**Macaca mulatta ITGB1 (Integrin beta)**

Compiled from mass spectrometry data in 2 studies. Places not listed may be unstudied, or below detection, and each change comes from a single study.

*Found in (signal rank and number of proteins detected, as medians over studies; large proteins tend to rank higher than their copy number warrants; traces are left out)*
• aortic arch | no. 76 of 4800 (1 study)
• carotid artery | no. 100 of 4500 (1 study)
• femoral artery | no. 130 of 3500 (1 study)
• ileocecum | no. 160 of 5300 (1 study)
• cecum | no. 200 of 6500 (1 study)
• lung | no. 190 of 6200 (1 study)
• uterus | no. 180 of 4800 (1 study)
• stomach | no. 230 of 6600 (1 study)
• fallopian tube | no. 230 of 6400 (1 study)
• femoral vein | no. 170 of 3300 (1 study)
• spleen | no. 240 of 6400 (1 study)
• adrenal gland | no. 420 of 7100 (1 study)
• thyroid gland | no. 440 of 5000 (1 study)
• duodenum | no. 490 of 5900 (1 study)
• ovary | no. 460 of 4400 (1 study)
• kidney | no. 580 of 5900 (1 study)
• heart | no. 490 of 3300 (1 study)
• skin of back | no. 710 of 5300 (1 study)
• thymus | no. 920 of 6800 (1 study)
• pituitary gland | no. 990 of 7200 (1 study)
• liver | no. 840 of 4900 (1 study)
• facial skin | no. 810 of 3400 (1 study)
• pancreas | no. 1100 of 5300 (1 study)
• hypothalamus | no. 2100 of 6100 (1 study)
• skeletal muscle | no. 1300 of 2000 (1 study)
• hippocampus | no. 2200 of 5800 (1 study)
• frontal pole | no. 2500 of 6000 (1 study)
• supramarginal gyrus | no. 2600 of 6200 (1 study)
• superior temporal gyrus | no. 3000 of 6000 (1 study)

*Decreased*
• gestation day 110 vs day 85 — albumin-depleted amniotic fluid from pregnant rhesus macaques — 2x (n=7)
• gestation day 135 vs day 85 — albumin-depleted amniotic fluid from pregnant rhesus macaques — 1.8x (n=7)